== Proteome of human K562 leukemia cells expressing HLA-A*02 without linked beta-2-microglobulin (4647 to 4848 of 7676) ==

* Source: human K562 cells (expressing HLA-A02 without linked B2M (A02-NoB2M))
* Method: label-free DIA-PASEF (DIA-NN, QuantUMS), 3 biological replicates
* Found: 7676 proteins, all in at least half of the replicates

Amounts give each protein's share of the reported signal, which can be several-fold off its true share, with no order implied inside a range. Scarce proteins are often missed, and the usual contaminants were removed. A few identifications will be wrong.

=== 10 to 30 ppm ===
ADAMTSL4 (ADAMTS-like protein 4) [Q6UY14]; AGO1 (Protein argonaute-1) [Q9UL18]; ALAD (Delta-aminolevulinic acid dehydratase) [P13716]; ALG10 (Dol-P-Glc:Glc(2)Man(9)GlcNAc(2)-PP-Dol alpha-1,2-glucosyltransferase) [Q5BKT4]; ANAPC16 (Anaphase-promoting complex subunit 16) [Q96DE5]; ANO6 (Anoctamin-6) [Q4KMQ2]; APBA2 (Amyloid-beta A4 precursor protein-binding family A member 2) [Q99767]; ARFIP2 (Arfaptin-2) [P53365]; ATE1 (Arginyl-tRNA--protein transferase 1) [O95260]; ATG4A (Cysteine protease ATG4A) [Q8WYN0]; ATG9A (Autophagy-related protein 9A) [Q7Z3C6]; ATM (Serine-protein kinase ATM) [Q13315]; ATP2C1 (Calcium-transporting ATPase type 2C member 1) [P98194]; BCKDK (Branched-chain alpha-ketoacid dehydrogenase kinase) [O14874]; BCL2L11 (Bcl-2-like protein 11) [O43521]; BLOC1S6 (Biogenesis of lysosome-related organelles complex 1 subunit 6) [Q9UL45]; BMI1 (Polycomb complex protein BMI-1) [P35226]; BPTF (Nucleosome-remodeling factor subunit BPTF) [Q12830]; BRCA1 (Breast cancer type 1 susceptibility protein) [P38398]; BRD1 (Bromodomain-containing protein 1) [O95696].
C1orf198 (Uncharacterized protein C1orf198) [Q9H425]; CASP2 (Caspase-2) [P42575]; CBX4 (E3 SUMO-protein ligase CBX4) [O00257]; CCDC28A (Coiled-coil domain-containing protein 28A) [Q8IWP9]; CCDC88A (Girdin) [Q3V6T2]; CCNC (Cyclin-C) [P24863]; CDK11A (Cyclin-dependent kinase 11A) [Q9UQ88]; CDK5RAP1 (Mitochondrial tRNA methylthiotransferase CDK5RAP1) [Q96SZ6]; CENPN (Centromere protein N) [Q96H22]; CENPS (Centromere protein S) [Q8N2Z9]; CENPU (Centromere protein U) [Q71F23]; CHPT1 (Cholinephosphotransferase 1) [Q8WUD6]; CKS2 (Cyclin-dependent kinases regulatory subunit 2) [P33552]; CLK2 (Dual specificity protein kinase CLK2) [P49760]; CLP1 (Polyribonucleotide 5'-hydroxyl-kinase Clp1) [Q92989]; CNK3/IPCEF1 (CNK3/IPCEF1 fusion protein) [G9CGD6]; COG3 (Conserved oligomeric Golgi complex subunit 3) [Q96JB2]; COG6 (Conserved oligomeric Golgi complex subunit 6) [Q9Y2V7]; COQ5 (2-methoxy-6-polyprenyl-1,4-benzoquinol methylase, mitochondrial) [Q5HYK3]; COX19 (Cytochrome c oxidase assembly protein COX19) [Q49B96].
CYBC1 (Cytochrome b-245 chaperone 1) [Q9BQA9]; DHRS13 (Dehydrogenase/reductase SDR family member 13) [Q6UX07]; DHX35 (Probable ATP-dependent RNA helicase DHX35) [Q9H5Z1]; DHX57 (Putative ATP-dependent RNA helicase DHX57) [Q6P158]; DLGAP4 (Disks large-associated protein 4) [Q9Y2H0]; DSN1 (Kinetochore-associated protein DSN1 homolog) [Q9H410]; DTWD1 (tRNA-uridine aminocarboxypropyltransferase 1) [Q8N5C7]; DXO (Decapping and exoribonuclease protein) [O77932]; ECHDC3 (Enoyl-CoA hydratase domain-containing protein 3, mitochondrial) [Q96DC8]; EEF1AKMT2 (EEF1A lysine methyltransferase 2) [Q5JPI9]; ENOSF1 (Mitochondrial enolase superfamily member 1) [Q7L5Y1]; EPG5 (Ectopic P granules protein 5 homolog) [Q9HCE0]; ETNK1 (Ethanolamine kinase 1) [Q9HBU6]; FAM210A (Protein FAM210A) [Q96ND0]; FLYWCH1 (FLYWCH-type zinc finger-containing protein 1) [Q4VC44]; FMNL3 (Formin-like protein 3) [Q8IVF7]; FPGS (Folylpolyglutamate synthase, mitochondrial) [Q05932]; FYN (Tyrosine-protein kinase Fyn) [P06241]; GALC (Galactocerebrosidase) [P54803]; GDPD1 (Lysophospholipase D GDPD1) [Q8N9F7].
GFI1B (Zinc finger protein Gfi-1b) [Q5VTD9]; GPALPP1 (GPALPP motifs-containing protein 1) [Q8IXQ4]; GTF3C6 (General transcription factor 3C polypeptide 6) [Q969F1]; GTSE1 (G2 and S phase-expressed protein 1) [Q9NYZ3]; HAUS3 (HAUS augmin-like complex subunit 3) [Q68CZ6]; HAUS8 (HAUS augmin-like complex subunit 8) [Q9BT25]; HDAC3 (Histone deacetylase 3) [O15379]; HIP1 (Huntingtin-interacting protein 1) [O00291]; HSPG2 (Basement membrane-specific heparan sulfate proteoglycan core protein) [P98160]; IKZF2 (Zinc finger protein Helios) [Q9UKS7]; ILRUN (Protein ILRUN) [Q9H6K1]; INTS10 (Integrator complex subunit 10) [Q9NVR2]; IPO13 (Importin-13) [O94829]; IQSEC2 (IQ motif and SEC7 domain-containing protein 2) [Q5JU85]; KATNA1 (Katanin p60 ATPase-containing subunit A1) [O75449]; KATNB1 (Katanin p80 WD40 repeat-containing subunit B1) [Q9BVA0]; KIAA2013 (Uncharacterized protein KIAA2013) [Q8IYS2]; KNL1 (Outer kinetochore KNL1 complex subunit KNL1) [Q8NG31]; KSR1 (Kinase suppressor of Ras 1) [Q8IVT5]; LMAN2L (VIP36-like protein) [Q9H0V9].
LMBR1 (Limb region 1 protein homolog) [Q8WVP7]; LPCAT2 (Lysophosphatidylcholine acyltransferase 2) [Q7L5N7]; LRRC14 (Leucine-rich repeat-containing protein 14) [Q15048]; LRRK1 (Leucine-rich repeat serine/threonine-protein kinase 1) [Q38SD2]; MAF1 (Repressor of RNA polymerase III transcription MAF1 homolog) [Q9H063]; MAN1A1 (Mannosyl-oligosaccharide 1,2-alpha-mannosidase IA) [P33908]; MAN2A2 (Alpha-mannosidase 2x) [P49641]; MCM3AP (Germinal-center associated nuclear protein) [O60318]; MCRIP2 (MAPK regulated corepressor interacting protein 2) [Q9BUT9]; MED10 (Mediator of RNA polymerase II transcription subunit 10) [Q9BTT4]; MED24 (Mediator of RNA polymerase II transcription subunit 24) [O75448]; MEF2D (Myocyte-specific enhancer factor 2D) [Q14814]; MGA (MAX gene-associated protein) [Q8IWI9]; MINDY3 (Ubiquitin carboxyl-terminal hydrolase MINDY-3) [Q9H8M7]; MITF (Microphthalmia-associated transcription factor) [O75030]; MLLT1 (Protein ENL) [Q03111]; MOCS1 (Molybdenum cofactor biosynthesis protein 1) [Q9NZB8]; MSRA (Mitochondrial peptide methionine sulfoxide reductase) [Q9UJ68]; MTF2 (Metal-response element-binding transcription factor 2) [Q9Y483]; NME6 (Nucleoside diphosphate kinase 6) [O75414].
NMT2 (Glycylpeptide N-tetradecanoyltransferase 2) [O60551]; NMU (Neuromedin-U) [P48645]; NSL1 (Kinetochore-associated protein NSL1 homolog) [Q96IY1]; NSMCE3 (Non-structural maintenance of chromosomes element 3 homolog) [Q96MG7]; NT5C3B (7-methylguanosine phosphate-specific 5'-nucleotidase) [Q969T7]; PAN2 (PAN2-PAN3 deadenylation complex catalytic subunit PAN2) [Q504Q3]; PCCA (Propionyl-CoA carboxylase alpha chain, mitochondrial) [P05165]; PCNT (Pericentrin) [O95613]; PIGG (GPI ethanolamine phosphate transferase 2, catalytic subunit) [Q5H8A4]; PKP2 (Plakophilin-2) [Q99959]; PLBD1 (Phospholipase B-like 1) [Q6P4A8]; PMS1 (PMS1 protein homolog 1) [P54277]; POGLUT3 (Protein O-glucosyltransferase 3) [Q7Z4H8]; POLG (DNA polymerase subunit gamma-1) [P54098]; POMT2 (Protein O-mannosyl-transferase 2) [Q9UKY4]; PPP2R2D (Serine/threonine-protein phosphatase 2A 55 kDa regulatory subunit B delta isoform) [Q66LE6]; PPP3R1 (Calcineurin subunit B type 1) [P63098]; PTCD1 (Pentatricopeptide repeat-containing protein 1, mitochondrial) [O75127]; PXMP2 (Peroxisomal membrane protein 2) [Q9NR77]; RAB11FIP5 (Rab11 family-interacting protein 5) [Q9BXF6].
RABEP2 (Rab GTPase-binding effector protein 2) [Q9H5N1]; RAD51 (DNA repair protein RAD51 homolog 1) [Q06609]; RBCK1 (RanBP-type and C3HC4-type zinc finger-containing protein 1) [Q9BYM8]; RBL2 (Retinoblastoma-like protein 2) [Q08999]; RBM23 (Probable RNA-binding protein 23) [Q86U06]; RBM33 (RNA-binding protein 33) [Q96EV2]; RIPK2 (Receptor-interacting serine/threonine-protein kinase 2) [O43353]; RNF138 (E3 ubiquitin-protein ligase RNF138) [Q8WVD3]; RSBN1L (Lysine-specific demethylase RSBN1L) [Q6PCB5]; SAP130 (Histone deacetylase complex subunit SAP130) [Q9H0E3]; SCAPER (S phase cyclin A-associated protein in the endoplasmic reticulum) [Q9BY12]; SCPEP1 (Retinoid-inducible serine carboxypeptidase) [Q9HB40]; SECISBP2L (Selenocysteine insertion sequence-binding protein 2-like) [Q93073]; SELENOS (Selenoprotein S) [Q9BQE4]; SEMA4C (Semaphorin-4C) [Q9C0C4]; SETD1B (Histone-lysine N-methyltransferase SETD1B) [Q9UPS6]; SFT2D3 (Vesicle transport protein SFT2C) [Q587I9]; SFXN2 (Sideroflexin-2) [Q96NB2]; SIK2 (Serine/threonine-protein kinase SIK2) [Q9H0K1]; SLC25A25 (Mitochondrial adenyl nucleotide antiporter SLC25A25) [Q6KCM7].
SLC5A6 (Sodium-dependent multivitamin transporter) [Q9Y289]; SMARCD3 (SWI/SNF-related matrix-associated actin-dependent regulator of chromatin subfamily D member 3) [Q6STE5]; SMG1 (Serine/threonine-protein kinase SMG1) [Q96Q15]; SMG7 (Nonsense-mediated mRNA decay factor SMG7) [Q92540]; SP1 (Transcription factor Sp1) [P08047]; SPG21 (Maspardin) [Q9NZD8]; SPIRE1 (Protein spire homolog 1) [Q08AE8]; SRFBP1 (Serum response factor-binding protein 1) [Q8NEF9]; SSX2 (Protein SSX2) [Q16385]; STARD3NL (STARD3 N-terminal-like protein) [O95772]; STEEP1 (STING ER exit protein) [Q9H5V9]; SUDS3 (Sin3 histone deacetylase corepressor complex component SDS3) [Q9H7L9]; SUPT20H (Transcription factor SPT20 homolog) [Q8NEM7]; TADA3 (Transcriptional adapter 3) [O75528]; TAF12 (Transcription initiation factor TFIID subunit 12) [Q16514]; TAOK1 (Serine/threonine-protein kinase TAO1) [Q7L7X3]; TAOK2 (Serine/threonine-protein kinase TAO2) [Q9UL54]; TAPBP (Tapasin) [O15533]; TASOR (Protein TASOR) [Q9UK61]; TAX1BP1 (Tax1-binding protein 1) [Q86VP1].
TAX1BP3 (Tax1-binding protein 3) [O14907]; TCF12 (Transcription factor 12) [Q99081]; TDP1 (Tyrosyl-DNA phosphodiesterase 1) [Q9NUW8]; TDRKH (Tudor and KH domain-containing protein) [Q9Y2W6]; TGFB1 (Transforming growth factor beta-1 proprotein) [P01137]; TIMM9 (Mitochondrial import inner membrane translocase subunit Tim9) [Q9Y5J7]; TM9SF1 (Transmembrane 9 superfamily member 1) [O15321]; TMED8 (Protein TMED8) [Q6PL24]; TMEM223 (Transmembrane protein 223) [A0PJW6]; TOR2A (Torsin-2A) [Q5JU69]; TPST2 (Protein-tyrosine sulfotransferase 2) [O60704]; TRAPPC12 (Trafficking protein particle complex subunit 12) [Q8WVT3]; TRAPPC2/TRAPPC2B (Trafficking protein particle complex subunit 2) [P0DI81]; TRAPPC9 (Trafficking protein particle complex subunit 9) [Q96Q05]; TRIB3 (Tribbles homolog 3) [Q96RU7]; TRIM21 (E3 ubiquitin-protein ligase TRIM21) [P19474]; TRIM38 (E3 ubiquitin-protein ligase TRIM38) [O00635]; TRIQK (Triple QxxK/R motif-containing protein) [Q629K1]; TSPYL1 (Testis-specific Y-encoded-like protein 1) [Q9H0U9]; TSR3 (18S rRNA aminocarboxypropyltransferase) [Q9UJK0].
UBAC2 (Ubiquitin-associated domain-containing protein 2) [Q8NBM4]; UBE2T (Ubiquitin-conjugating enzyme E2 T) [Q9NPD8]; UQCC6 (Ubiquinol-cytochrome c reductase complex assembly factor 6) [Q69YU5]; USF2 (Upstream stimulatory factor 2) [Q15853]; VKORC1 (Vitamin K epoxide reductase complex subunit 1) [Q9BQB6]; VMP1 (Vacuole membrane protein 1) [Q96GC9]; VPS13A (Intermembrane lipid transfer protein VPS13A) [Q96RL7]; VPS35L (VPS35 endosomal protein-sorting factor-like) [Q7Z3J2]; WDCP (WD repeat and coiled-coil-containing protein) [Q9H6R7]; WDR13 (WD repeat-containing protein 13) [Q9H1Z4]; WDR45B (WD repeat domain phosphoinositide-interacting protein 3) [Q5MNZ6]; WDR73 (Integrator complex assembly factor WDR73) [Q6P4I2]; WEE1 (Wee1-like protein kinase) [P30291]; WIPF1 (WAS/WASL-interacting protein family member 1) [O43516]; XXYLT1 (Xyloside xylosyltransferase 1) [Q8NBI6]; YEATS4 (YEATS domain-containing protein 4) [O95619]; YIPF4 (Protein YIPF4) [Q9BSR8]; ZBTB11 (Zinc finger and BTB domain-containing protein 11) [O95625]; ZFYVE16 (Zinc finger FYVE domain-containing protein 16) [Q7Z3T8]; ZMIZ1 (Zinc finger MIZ domain-containing protein 1) [Q9ULJ6].
ZNF318 (Zinc finger protein 318) [Q5VUA4]; ZNF609 (Zinc finger protein 609) [O15014].